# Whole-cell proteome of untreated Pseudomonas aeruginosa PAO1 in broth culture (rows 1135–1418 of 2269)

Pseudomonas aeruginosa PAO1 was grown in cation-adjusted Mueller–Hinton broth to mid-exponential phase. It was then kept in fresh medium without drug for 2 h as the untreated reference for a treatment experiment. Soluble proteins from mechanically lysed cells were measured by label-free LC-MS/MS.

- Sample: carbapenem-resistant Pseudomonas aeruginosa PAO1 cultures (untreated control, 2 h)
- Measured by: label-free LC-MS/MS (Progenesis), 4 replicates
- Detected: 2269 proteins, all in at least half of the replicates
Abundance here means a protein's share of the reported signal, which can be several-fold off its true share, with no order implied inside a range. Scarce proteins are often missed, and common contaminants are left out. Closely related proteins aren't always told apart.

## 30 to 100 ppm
- argA (Amino-acid acetyltransferase)
- cysH (Adenosine 5'-phosphosulfate reductase)
- dapE (Succinyl-diaminopimelate desuccinylase)
- ddlA (D-alanine--D-alanine ligase A)
- dsbG (Thiol:disulfide interchange protein DsbG)
- fimL (Scaffold protein FimL)
- fliS (Flagellar secretion chaperone FliSB)
- gntR (HTH-type transcriptional regulator GntR)
- hcnB (Hydrogen cyanide synthase subunit HcnB)
- hisE (Phosphoribosyl-ATP pyrophosphatase)
- hisH1 (Imidazole glycerol phosphate synthase subunit HisH 1)
- hscB (Co-chaperone protein HscB homolog)
- hslO (33 kDa chaperonin)
- hupA (DNA-binding protein HU-alpha)
- lexA (LexA repressor)
- lldD (L-lactate dehydrogenase)
- mupP (N-acetylmuramic acid 6-phosphate phosphatase)
- murG (UDP-N-acetylglucosamine--N-acetylmuramyl-(pentapeptide) pyrophosphoryl-undecaprenol N-acetylglucosamine transferase)
- nadK (NAD kinase)
- nrdR (Transcriptional repressor NrdR)
- PA0007 (hypothetical protein)
- PA0177 (probable purine-binding chemotaxis protein)
- PA0179 (probable two-component response regulator)
- PA0437 (cytosine deaminase)
- PA0462 (hypothetical protein)
- PA0467 (conserved hypothetical protein)
- PA0508 (probable acyl-CoA dehydrogenase)
- PA0516 (heme d1 biosynthesis protein NirF)
- PA0542 (conserved hypothetical protein)
- PA0580 (O-sialoglycoprotein endopeptidase)
- PA0591 (conserved hypothetical protein)
- PA0592 (rRNA (adenine-N6,N6)-dimethyltransferase)
- PA0622 (probable bacteriophage protein)
- PA0793 (hypothetical protein)
- PA1166 (hypothetical protein)
- PA1202 (probable hydrolase)
- PA1206 (hypothetical protein)
- PA1271 (probable tonB-dependent receptor)
- PA1294 (ribonuclease D)
- PA1532 (DNA polymerase subunits gamma and tau)
- PA1576 (probable 3-hydroxyisobutyrate dehydrogenase)
- PA1748 (probable enoyl-CoA hydratase/isomerase)
- PA1769 (Putative phosphoenolpyruvate synthase regulatory protein)
- PA1790 (hypothetical protein)
- PA2410 (hypothetical protein)
- PA2462 (hypothetical protein)
- PA2543 (conserved hypothetical protein)
- PA2555 (probable AMP-binding enzyme)
- PA2630 (conserved hypothetical protein)
- PA2817 (hypothetical protein)
- PA2850 (organic hydroperoxide resistance protein)
- PA2983 (probable tolQ-type transport protein)
- PA3010 (hypothetical protein)
- PA3028 (molybdenum cofactor biosynthesis protein A2)
- PA3070 (conserved hypothetical protein)
- PA3084 (hypothetical protein)
- PA3141 (nucleotide sugar epimerase/dehydratase WbpM)
- PA3256 (probable oxidoreductase)
- PA3402 (hypothetical protein)
- PA3563 (fructose transport system repressor FruR)
- PA3699 (probable transcriptional regulator)
- PA3753 (Uncharacterized protein PA3753)
- PA3787 (conserved hypothetical protein)
- PA3790 (Putative copper transport outer membrane porin OprC precursor)
- PA3817 (probable methyltransferase)
- PA4010 (Putative 3-methyladenine DNA glycosylase)
- PA4026 (probable acetyltransferase)
- PA4056 (riboflavin-specific deaminase/reductase)
- PA4204 (periplasmic gluconolactonase, PpgL)
- PA4223 (probable ATP-binding component of ABC transporter)
- PA4480 (rod shape-determining protein MreC)
- PA4496 (probable binding protein component of ABC transporter)
- PA4538 (NADH dehydrogenase)
- PA4636 (hypothetical protein)
- PA4684 (hypothetical protein)
- PA4715 (probable aminotransferase)
- PA4717 (conserved hypothetical protein)
- PA4735 (hypothetical protein)
- PA4750 (dihydropteroate synthase)
- PA4851 (hypothetical protein)
- PA4872 (Oxaloacetate decarboxylase)
- PA4937 (exoribonuclease RNase R)
- PA4953 (chemotaxis protein MotB)
- PA4955 (hypothetical protein)
- PA4963 (hypothetical protein)
- PA4966 (hypothetical protein)
- PA5064 (hypothetical protein)
- PA5130 (conserved hypothetical protein)
- PA5176 (conserved hypothetical protein)
- PA5223 (ubiH protein)
- PA5269 (hypothetical protein)
- PA5301
- PA5364 (probable two-component response regulator)
- PA5378
- PA5414 (hypothetical protein)
- PA5507 (hypothetical protein)
- phnB (Anthranilate synthase component 2, pyocyanine specific)
- phoQ (Two-component sensor PhoQ)
- pilG (Protein PilG)
- pilQ (Fimbrial assembly protein PilQ)
- pncB2 (Nicotinate phosphoribosyltransferase 2)
- queF (NADPH-dependent 7-cyano-7-deazaguanine reductase)
- radA (DNA repair protein RadA)
- rlmB (23S rRNA (guanosine-2'-O-)-methyltransferase RlmB)
- rluD (Ribosomal large subunit pseudouridine synthase D)
- rmlC (dTDP-4-dehydrorhamnose 3,5-epimerase)
- rsmG (Ribosomal RNA small subunit methyltransferase G)
- rsmI (Ribosomal RNA small subunit methyltransferase I)
- surE (5'-nucleotidase SurE)
- tolA (Tol-Pal system protein TolA)
- trpG (Anthranilate synthase component 2)
- truB (tRNA pseudouridine synthase B)
- tssA1 (Type VI secretion system component TssA1)
- xcpP (Type II secretion system protein N)

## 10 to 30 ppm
- arcD (Arginine/ornithine antiporter)
- argF (Ornithine carbamoyltransferase, anabolic)
- arnD (Probable 4-deoxy-4-formamido-L-arabinose-phosphoundecaprenol deformylase ArnD)
- bioB (Biotin synthase)
- braF (High-affinity branched-chain amino acid transport ATP-binding protein BraF)
- cheY (Chemotaxis protein CheY)
- coaE (Dephospho-CoA kinase)
- cobI (Precorrin-2 C(20)-methyltransferase)
- cynS (Cyanate hydratase)
- cysG (Siroheme synthase)
- fimW (Cyclic-di-GMP receptor FimW)
- fliM (Flagellar motor switch protein FliM)
- glk (Glucokinase)
- glpK2 (Glycerol kinase 2)
- glpR (Glycerol-3-phosphate regulon repressor)
- greB (Transcription elongation factor GreB)
- hcnC (Hydrogen cyanide synthase subunit HcnC)
- hemA (Glutamyl-tRNA reductase)
- hexR (HTH-type transcriptional regulator HexR)
- hflD (High frequency lysogenization protein HflD homolog)
- hutC (Histidine utilization repressor)
- inh (Proteinase inhibitor)
- ispD (2-C-methyl-D-erythritol 4-phosphate cytidylyltransferase)
- lasR (Transcriptional activator protein LasR)
- lnt (Apolipoprotein N-acyltransferase)
- lolB (Outer-membrane lipoprotein LolB)
- lolD (Lipoprotein-releasing system ATP-binding protein LolD)
- mcpA (Methyl-accepting chemotaxis protein McpA)
- metXS (Homoserine O-succinyltransferase)
- mexB (Multidrug resistance protein MexB)
- miaB (tRNA-2-methylthio-N(6)-dimethylallyladenosine synthase)
- moaC (Cyclic pyranopterin monophosphate synthase)
- mutL (DNA mismatch repair protein MutL)
- mutM (Formamidopyrimidine-DNA glycosylase)
- nuoA2 (NADH-quinone oxidoreductase subunit A 2)
- PA0011 (2-OH-lauroyltransferase)
- PA0016 (potassium uptake protein TrkA)
- PA0071
- PA0078
- PA0171 (hypothetical protein)
- PA0319 (hypothetical protein)
- PA0356 (hypothetical protein)
- PA0373 (signal recognition particle receptor FtsY)
- PA0394 (Pyridoxal phosphate homeostasis protein)
- PA0415 (probable chemotaxis protein)
- PA0473 (probable glutathione S-transferase)
- PA0541 (hypothetical protein)
- PA0664 (hypothetical protein)
- PA0746 (probable acyl-CoA dehydrogenase)
- PA0747 (probable aldehyde dehydrogenase)
- PA0754 (hypothetical protein)
- PA0778 (inhibitor of cysteine peptidase)
- PA0832 (conserved hypothetical protein)
- PA0849 (thioredoxin reductase 2)
- PA0891 (hypothetical protein)
- PA0900 (hypothetical protein)
- PA0918 (cytochrome b561)
- PA0934 (GTP pyrophosphokinase)
- PA0949 (NAD(P)H dehydrogenase (quinone))
- PA0961 (probable cold-shock protein)
- PA1015 (probable transcriptional regulator)
- PA1061 (conserved hypothetical protein)
- PA1086 (flagellar hook-associated protein 1 FlgK)
- PA1462 (probable plasmid partitioning protein)
- PA1470 (probable short-chain dehydrogenase)
- PA1504 (probable transcriptional regulator)
- PA1559 (hypothetical protein)
- PA1618 (Putative esterase PA1618)
- PA1624 (Uncharacterized protein PA1624)
- PA1648 (probable oxidoreductase)
- PA1655 (probable glutathione S-transferase)
- PA1752 (hypothetical protein)
- PA1810
- PA1829 (hypothetical protein)
- PA1837 (hypothetical protein)
- PA1964 (probable ATP-binding component of ABC transporter)
- PA2134 (hypothetical protein)
- PA2197 (conserved hypothetical protein)
- PA2229 (conserved hypothetical protein)
- PA2233
- PA2265 (gluconate dehydrogenase)
- PA2303
- PA2328 (hypothetical protein)
- PA2365
- PA2537 (probable acyltransferase)
- PA2633 (hypothetical protein)
- PA2699 (hypothetical protein)
- PA2705 (hypothetical protein)
- PA2717 (chloroperoxidase precursor)
- PA2820 (hypothetical protein)
- PA2826 (probable glutathione peroxidase)
- PA2843 (probable aldolase)
- PA2901 (hypothetical protein)
- PA2920 (probable chemotaxis transducer)
- PA2959 (conserved hypothetical protein)
- PA3006 (transcriptional regulator PsrA)
- PA3017 (conserved hypothetical protein)
- PA3020 (probable soluble lytic transglycosylase)
- PA3106 (Uncharacterized oxidoreductase PA3106)
- PA3110 (hypothetical protein)
- PA3199 (conserved hypothetical protein)
- PA3238 (hypothetical protein)
- PA3270 (hypothetical protein)
- PA3300 (long-chain-fatty-acid--CoA ligase)
- PA3347 (hypothetical protein)
- PA3458 (probable transcriptional regulator)
- PA3483 (hypothetical protein)
- PA3538 (probable ATP-binding component of ABC transporter)
- PA3562 (phosphotransferase system transporter enzyme I, FruI)
- PA3602 (conserved hypothetical protein)
- PA3618 (conserved hypothetical protein)
- PA3664 (conserved hypothetical protein)
- PA3682 (hypothetical protein)
- PA3685
- PA3688 (hypothetical protein)
- PA3812 (probable iron-binding protein IscA)
- PA3852 (hypothetical protein)
- PA3879 (two-component response regulator NarL)
- PA3896 (probable 2-hydroxyacid dehydrogenase)
- PA3942 (acyl-CoA thioesterase II)
- PA3950 (probable ATP-dependent RNA helicase)
- PA4024 (ethanolamine ammonia-lyase large subunit)
- PA4043 (geranyltranstransferase)
- PA4069 (hypothetical protein)
- PA4154 (conserved hypothetical protein)
- PA4317 (hypothetical protein)
- PA4340 (hypothetical protein)
- PA4349 (hypothetical protein)
- PA4369 (hypothetical protein)
- PA4430 (probable cytochrome b)
- PA4475 (conserved hypothetical protein)
- PA4520 (probable chemotaxis transducer)
- PA4599 (Resistance-Nodulation-Cell Division (RND) multidrug efflux membrane fusion protein MexC precursor)
- PA4675
- PA4686 (hypothetical protein)
- PA4775 (hypothetical protein)
- PA4890
- PA4943 (probable GTP-binding protein)
- PA5028 (conserved hypothetical protein)
- PA5052 (hypothetical protein)
- PA5056 (poly(3-hydroxyalkanoic acid) synthase 1)
- PA5113 (hypothetical protein)
- PA5208 (conserved hypothetical protein)
- PA5422 (hypothetical protein)
- PA5428 (probable transcriptional regulator)
- PA5459 (putative methyltransferase)
- PA5494 (hypothetical protein)
- pchR (Regulatory protein PchR)
- pcm (Protein-L-isoaspartate O-methyltransferase)
- pdxA (4-hydroxythreonine-4-phosphate dehydrogenase)
- pigA (Heme oxygenase PigA)
- prmB (Ribosomal protein uL3 glutamine methyltransferase)
- psd (Phosphatidylserine decarboxylase proenzyme)
- rbfA (Ribosome-binding factor A)
- rnt (Ribonuclease T)
- ruvA (Holliday junction branch migration complex subunit RuvA)
- secF (Protein translocase subunit SecF)
- selA (L-seryl-tRNA(Sec) selenium transferase)
- smpB (SsrA-binding protein)
- speA (Biosynthetic arginine decarboxylase)
- speD (S-adenosylmethionine decarboxylase proenzyme)
- thiO (Glycine oxidase)
- tla3 (Type VI lipase adapter protein Tla3)
- tolR (Tol-Pal system protein TolR)
- trhO (tRNA uridine(34) hydroxylase)
- trmD (tRNA (guanine-N(1)-)-methyltransferase)
- truD (tRNA pseudouridine synthase D)
- ubiB (Probable protein kinase UbiB)
- waaC (Lipopolysaccharide heptosyltransferase 1)
- xseA (Exodeoxyribonuclease 7 large subunit)